MGDG 16:2_18:3

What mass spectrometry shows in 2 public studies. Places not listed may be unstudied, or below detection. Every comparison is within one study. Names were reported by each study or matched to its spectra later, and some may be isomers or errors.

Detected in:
- aerial parts (Arabidopsis thaliana) — 1 study
- shoot (Arabidopsis thaliana) — 1 study
- fruit (Fragaria x ananassa) — 1 study
- aerial parts (Solanum melongena) — 1 study